**Mus musculus Dnpep, Aspartyl aminopeptidase [Q9Z2W0] (entries 1 to 244 of 488)**

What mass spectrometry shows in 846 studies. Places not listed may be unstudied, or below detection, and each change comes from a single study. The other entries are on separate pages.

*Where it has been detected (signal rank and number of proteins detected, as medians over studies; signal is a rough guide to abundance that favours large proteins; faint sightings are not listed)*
• round spermatids; no. 92 of 6100 (2 studies, 81 to 100)
• sperm; no. 99 of 4200 (3 studies, 49 to 110)
• testis; no. 180 of 5200 (9 studies, middle half 140 to 390)
• feces (Mus musculus with microbial community); no. 34 of 170 (1 study)
• iKras PDAC cells; no. 200 of 5100 (1 study)
• cecal contents (microbial community with Mus musculus); no. 130 of 1800 (1 study)
• feces (microbial community with Mus musculus); no. 81 of 680 (3 studies, 78 to 180)
• small intestine; no. 240 of 5200 (3 studies, 200 to 640)
• proximal colon; no. 310 of 5900 (1 study)
• distal colon; no. 310 of 6000 (1 study)
• glomeruli; no. 400 of 9700 (1 study)
• lymph node fibroblastic reticular cells; no. 280 of 2800 (1 study)
• pancreas; no. 290 of 2700 (5 studies, 190 to 560)
• cortical cultures (Mus musculus with Human alphaherpesvirus 1); no. 370 of 4100 (1 study)
• CGR8 cells; no. 460 of 6000 (1 study)
• neuroblastoma tumor; no. 540 of 8200 (2 studies, 350 to 740)
• pericytes; no. 430 of 5000 (1 study)
• spermatocytes; no. 510 of 7000 (1 study)
• granulosa cells; no. 350 of 3200 (1 study)
• kidney glomerulus; no. 600 of 8800 (1 study)
• embryo; no. 480 of 5400 (2 studies, 81 to 880)
• right atrium; no. 490 of 5500 (2 studies, 470 to 500)
• jejunum; no. 450 of 4500 (4 studies, 230 to 660)
• ileum; no. 400 of 3600 (2 studies, 270 to 540)
• lung fibroblasts; no. 570 of 7100 (1 study)
• cortical cultures; no. 440 of 4200 (1 study)
• podocytes; no. 500 of 5500 (2 studies, 430 to 570)
• cortical neurons (Mus musculus with West Nile virus); no. 480 of 4800 (1 study)
• left atrium; no. 510 of 5300 (2 studies, 480 to 540)
• large intestine; no. 610 of 7300 (1 study)
• peripheral nerve; no. 400 of 2900 (1 study)
• cortico-hippocampal neurons; no. 460 of 3800 (1 study)
• glomerular endothelial cells; no. 470 of 4000 (1 study)
• adipose tissue; no. 620 of 6500 (1 study)
• neural retina; no. 620 of 6200 (2 studies)
• pancreatic islets; no. 590 of 5700 (6 studies, 190 to 750)
• liver endothelial cells; no. 510 of 4100 (1 study)
• subcutaneous white adipose tissue; no. 620 of 6100 (3 studies, 450 to 700)
• right ventricle; no. 560 of 4800 (4 studies, 530 to 570)
• forebrain excitatory neurons; no. 550 of 4700 (1 study)
• C2C12 cells; no. 630 of 6100 (2 studies, 510 to 760)
• left ventricle; no. 560 of 4700 (6 studies, 360 to 780)
• gonadal white adipocytes; no. 720 of 7600 (1 study)
• brown adipose tissue; no. 540 of 4300 (11 studies, middle half 470 to 680)
• muscle stem cells; no. 640 of 5900 (2 studies, 550 to 720)
• gonadal adipose tissue; no. 670 of 6400 (1 study)
• GT1-7 cells; no. 510 of 3700 (1 study)
• calvarial osteoblasts; no. 590 of 4800 (1 study)
• pancreatic cancer organoids; no. 620 of 5100 (1 study)
• heart infarct border zone; no. 470 of 2900 (1 study)
• dentate gyrus granule cell layer; no. 530 of 3700 (1 study)
• circle of Willis; no. 550 of 4000 (1 study)
• preosteoclasts; no. 660 of 5600 (1 study)
• triceps brachii muscle; no. 390 of 2000 (1 study)
• cortical thymic epithelial cells; no. 480 of 2900 (1 study)
• mini-oocytes; no. 700 of 6000 (1 study)
• stomach; no. 790 of 7700 (3 studies, 780 to 1100)
• thoracic aorta; no. 810 of 7900 (1 study)
• TtT/GF cells; no. 400 of 2000 (1 study)
• embryonic cerebral cortex; no. 740 of 6200 (2 studies, 650 to 820)
• neural progenitor cells; no. 640 of 4600 (2 studies, 530 to 760)
• intestinal epithelial cells; no. 810 of 7300 (1 study)
• brain endothelial cells; no. 580 of 3700 (6 studies, 330 to 1100)
• primary myoblasts; no. 680 of 5000 (2 studies, 310 to 1000)
• tenocytes; no. 750 of 6200 (1 study)
• retina; no. 530 of 3100 (15 studies, middle half 400 to 610)
• peritoneal macrophages; no. 790 of 6800 (1 study)
• thymus; no. 850 of 7800 (3 studies, 800 to 1400)
• ovary; no. 810 of 6900 (2 studies, 630 to 980)
• pancreatic epithelial cells; no. 720 of 5400 (1 study)
• feces; no. 310 of 990 (1 study)
• cortical astrocytes; no. 620 of 3900 (2 studies, 260 to 980)
• somites; no. 860 of 7500 (1 study)
• lens fiber cells; no. 480 of 2300 (1 study)
• small cell lung cancer cells; no. 760 of 5700 (1 study)
• AML12 cells; no. 640 of 4100 (3 studies, 610 to 740)
• skin fibroblasts; no. 740 of 5400 (1 study)
• cultured microglia; no. 850 of 7000 (1 study)
• subcutaneous adipose tissue; no. 810 of 6200 (2 studies, 320 to 1300)
• visceral adipose tissue; no. 820 of 6300 (2 studies, 370 to 1300)
• saliva; no. 540 of 2700 (1 study)
• epididymal white adipose tissue; no. 720 of 4800 (5 studies, 520 to 1300)
• paw skin; no. 880 of 6900 (2 studies, 740 to 1000)
• sciatic nerve; no. 780 of 5500 (6 studies, 510 to 950)
• anterior presomitic mesoderm; no. 930 of 7500 (1 study)
• glomerulus; no. 770 of 5100 (4 studies, 700 to 800)
• activated B cells; no. 950 of 7800 (2 studies, 640 to 1300)
• cecum; no. 700 of 4200 (1 study)
• alveolar type 2 cells; no. 670 of 3700 (1 study)
• gastruloids; no. 780 of 5000 (1 study)
• aortic root; no. 550 of 2400 (1 study)
• posterior presomitic mesoderm; no. 970 of 7400 (1 study)
• hippocampal neurons; no. 970 of 7300 (2 studies, 920 to 1000)
• mesangial cells; no. 670 of 3500 (1 study)
• rectus femoris muscle; no. 590 of 2700 (1 study)
• midbrain; no. 820 of 5100 (1 study)
• spleen; no. 910 of 6300 (12 studies, middle half 770 to 1100)
• reprogrammed hepatocytes; no. 710 of 3800 (1 study)
• colon; no. 670 of 3300 (12 studies, middle half 560 to 980)
• soleus muscle; no. 680 of 3500 (8 studies, middle half 530 to 820)
• spleen B cells; no. 890 of 5900 (2 studies, 840 to 950)
• liver; no. 790 of 4600 (92 studies, middle half 650 to 960)
• hepatoma cells; no. 1100 of 8600 (1 study)
• astrocytes; no. 960 of 6800 (2 studies, 410 to 1500)
• intestine; no. 910 of 6000 (4 studies, 440 to 2000)
• cardiac outflow tract; no. 930 of 6200 (1 study)
• lung; no. 840 of 5000 (22 studies, middle half 700 to 1000)
• neocortex; no. 850 of 5100 (1 study)
• intestinal organoids; no. 810 of 4600 (3 studies, 470 to 950)
• 3T3-L1 adipocytes; no. 660 of 3000 (1 study)
• submandibular gland; no. 750 of 3900 (1 study)
• Hepa 1-6 cells; no. 950 of 6100 (2 studies, 890 to 1000)
• cone photoreceptors; no. 410 of 1100 (1 study)
• diaphragm; no. 960 of 6100 (1 study)
• small intestine epithelium; no. 800 of 4200 (2 studies, 630 to 970)
• head; no. 930 of 5800 (1 study)
• lens; no. 690 of 3100 (2 studies, 600 to 770)
• ascites; no. 480 of 1500 (2 studies, 430 to 520)
• frontal cortex; no. 810 of 4200 (1 study)
• intestinal juice; no. 240 of 360 (1 study)
• retinal progenitor cells; no. 870 of 4700 (1 study)
• cortical neurons; no. 880 of 4900 (9 studies, middle half 750 to 1000)
• BV-2 cells; no. 980 of 6000 (5 studies, 860 to 2200)
• thalamus; no. 1200 of 8800 (1 study)
• extensor digitorum longus muscle; no. 740 of 3400 (2 studies, 540 to 940)
• C2C12 myoblasts; no. 530 of 1700 (1 study)
• naive CD4+ T cells; no. 750 of 3500 (4 studies, 560 to 900)
• sublingual gland; no. 800 of 3900 (1 study)
• nucleus pulposus; no. 840 of 4300 (1 study)
• skeletal muscle; no. 750 of 3500 (14 studies, middle half 640 to 860)
• blood basophils; no. 780 of 3700 (1 study)
• prostate; no. 720 of 3100 (2 studies, 690 to 740)
• heart; no. 770 of 3500 (34 studies, middle half 600 to 870)
• neural stem cells; no. 770 of 3600 (4 studies, 540 to 1100)
• MutuDC cells; no. 1000 of 6400 (1 study)
• Neuro-2a cells; no. 950 of 5200 (4 studies, 160 to 2200)
• hippocampal CA pyramidal cell layer; no. 810 of 3800 (1 study)
• inhibitory forebrain neurons; no. 820 of 3800 (1 study)
• C2C12 myotubes; no. 810 of 3700 (4 studies, 520 to 1000)
• lung tumor; no. 940 of 5000 (2 studies, 690 to 1200)
• fibroblasts; no. 1100 of 6400 (2 studies, 720 to 1400)
• LM3 cells; no. 1000 of 5800 (1 study)
• cancer-associated fibroblasts; no. 990 of 5500 (1 study)
• heart left ventricle; no. 680 of 2500 (8 studies, middle half 560 to 940)
• colon (Mus musculus with Citrobacter rodentium); no. 940 of 4700 (1 study)
• MEF cells; no. 990 of 5100 (1 study)
• hepatocytes; no. 870 of 3900 (5 studies, 550 to 1700)
• Pfa1 cells; no. 890 of 4100 (1 study)
• marginal zone B cells; no. 980 of 4900 (1 study)
• gastrocnemius muscle; no. 770 of 3100 (6 studies, 380 to 1900)
• splenic marginal zone B cells; no. 980 of 4900 (1 study)
• muscle-tendon junction; no. 830 of 3400 (1 study)
• muscle; no. 840 of 3500 (2 studies, 740 to 940)
• lineage-negative bone marrow cells; no. 900 of 4000 (1 study)
• spinal cord stem cell cultures; no. 1000 of 4900 (1 study)
• colon epithelium (Mus musculus with Citrobacter rodentium); no. 1100 of 6300 (1 study)
• primary neurons; no. 1400 of 9200 (1 study)
• microglia; no. 1100 of 5600 (10 studies, middle half 870 to 1700)
• kidney tubules; no. 1100 of 6100 (2 studies)
• CLU177 cells; no. 940 of 4100 (1 study)
• spermatogonia; no. 1100 of 5900 (2 studies, 910 to 1400)
• corpus callosum; no. 1100 of 5100 (2 studies, 960 to 1100)
• dorsal root ganglion; no. 1300 of 7900 (3 studies, 940 to 1400)
• lung adenocarcinoma cells; no. 1100 of 5500 (1 study)
• MIN6 cells; no. 1100 of 5600 (2 studies, 840 to 1400)
• NIH-3T3 cells; no. 970 of 4300 (9 studies, middle half 880 to 1100)
• embryonic stem cells; no. 1000 of 4900 (26 studies, middle half 910 to 1400)
• aorta; no. 890 of 3600 (5 studies, 770 to 1200)
• striatum; no. 1000 of 4700 (9 studies, middle half 760 to 1200)
• embryonic fibroblasts; no. 1100 of 5000 (25 studies, middle half 860 to 1200)
• Ba/F3 cells; no. 1100 of 4900 (3 studies, 1000 to 1900)
• T cells; no. 1200 of 6100 (3 studies, 1000 to 1900)
• kidney; no. 1100 of 4800 (26 studies, middle half 910 to 1100)
• skeletal muscle fibers; no. 660 of 1800 (1 study)
• nucleus accumbens; no. 600 of 1500 (3 studies, 520 to 1100)
• olfactory bulb; no. 880 of 3200 (2 studies, 770 to 990)
• brain interstitial fluid; no. 350 of 510 (1 study)
• spinal cord macrophages; no. 1400 of 8400 (1 study)
• tibialis anterior muscle; no. 690 of 2000 (3 studies, 660 to 1100)
• peritoneal mast cells; no. 1100 of 4700 (1 study)
• peritoneal exudate cells; no. 1100 of 4700 (1 study)
• primary hepatocytes; no. 1100 of 4900 (2 studies, 780 to 1400)
• ileum (Mus musculus with Schistosoma mansoni); no. 520 of 1100 (1 study)
• gonadal white adipose tissue; no. 510 of 1000 (1 study)
• mIMCD-3 cells; no. 1100 of 5100 (2 studies, 1100 to 1200)
• IMG microglial cells; no. 1400 of 7700 (2 studies, 1400 to 1500)
• bEnd.3 cells; no. 1200 of 5300 (2 studies, 1100 to 1200)
• Th2 cells; no. 1400 of 7200 (2 studies, 900 to 1800)
• Paneth cells; no. 1100 of 4600 (1 study)
• embryo head; no. 1400 of 7400 (1 study)
• brainstem; no. 1100 of 5000 (2 studies, 820 to 1500)
• tear fluid; no. 590 of 1300 (2 studies, 540 to 630)
• cerebral cortex; no. 1100 of 4500 (15 studies, middle half 1000 to 1300)
• lacrimal gland; no. 620 of 1500 (1 study)
• bronchoalveolar lavage fluid; no. 710 of 1900 (2 studies, 520 to 900)
• aortic arch; no. 730 of 1900 (2 studies, 520 to 930)
• kidney (Mus musculus with Mouse kidney parvovirus); no. 750 of 2100 (1 study)
• cornea; no. 490 of 880 (1 study)
• Paneth cells (Mus musculus with Salmonella enterica); no. 1100 of 4600 (1 study)
• CD4+ T cells; no. 1400 of 6600 (8 studies, middle half 1200 to 1700)
• cardiomyocytes; no. 720 of 1800 (3 studies, 630 to 820)
• suprachiasmatic nucleus; no. 660 of 1500 (1 study)
• rod photoreceptors; no. 550 of 1100 (1 study)
• splenic red pulp macrophages; no. 1400 of 6400 (1 study)
• AML cells; no. 1300 of 5600 (1 study)
• pulmonary artery smooth muscle cells; no. 820 of 2200 (1 study)
• cornea (Mus musculus with Homo sapiens); no. 500 of 830 (1 study)
• blood progenitor cells; no. 1600 of 8300 (1 study)
• quadriceps muscle; no. 980 of 3100 (3 studies, 710 to 3000)
• blastocyst; no. 1100 of 4200 (5 studies, 760 to 1600)
• mammary tumor cells; no. 930 of 2800 (2 studies, 910 to 950)
• oocytes; no. 1100 of 3600 (4 studies, 860 to 1200)
• synovial fluid; no. 780 of 2000 (1 study)
• muscle satellite cells; no. 920 of 2700 (1 study)
• activated splenocytes; no. 1300 of 5000 (1 study)
• tail tendon; no. 860 of 2300 (1 study)
• immortalized macrophages; no. 1300 of 4900 (1 study)
• hypothalamus; no. 1100 of 3900 (9 studies, middle half 1100 to 1400)
• blood plasma; no. 570 of 1000 (6 studies, 220 to 660)
• Hoxb8-derived neutrophils; no. 1100 of 3900 (1 study)
• cortex; no. 1200 of 4200 (3 studies, 1200 to 3000)
• LLC cells; no. 1300 of 5500 (1 study)
• bone marrow inflammatory monocytes; no. 1500 of 6700 (1 study)
• CD8+ T cells; no. 1500 of 6500 (15 studies, middle half 1200 to 1800)
• prefrontal cortex; no. 1400 of 5600 (4 studies, 1100 to 1700)
• spinal cord; no. 1000 of 3300 (4 studies, 870 to 1600)
• tendon; no. 1000 of 3000 (2 studies, 970 to 1000)
• forepaw; no. 1100 of 3500 (1 study)
• hepatocellular carcinoma tumor; no. 610 of 1100 (1 study)
• liver sinusoidal endothelial cells; no. 1500 of 6500 (1 study)
• naive CD8+ T cells; no. 1300 of 4700 (2 studies, 1200 to 1300)
• pancreatic cancer cells; no. 1600 of 7100 (1 study)
• spinal cord neural stem cells; no. 1400 of 5400 (1 study)
• γδT17 cells; no. 1500 of 6100 (1 study)
• bone marrow-derived macrophages; no. 1100 of 3600 (13 studies, middle half 970 to 1300)
• spleen T cells; no. 1100 of 3300 (1 study)
• skin; no. 980 of 2600 (4 studies, 760 to 1400)
• brain; no. 1300 of 4400 (44 studies, middle half 960 to 1400)
• preCFU-E bone marrow progenitors; no. 1300 of 4400 (1 study)
• NCU10K cells; no. 1100 of 3600 (1 study)
• preMegE bone marrow progenitors; no. 1200 of 4200 (1 study)
• EpH4 cells; no. 820 of 1800 (1 study)
• RAW264.7 cells; no. 1400 of 5300 (3 studies, 1300 to 1700)
• forebrain; no. 1300 of 4700 (2 studies, 900 to 1800)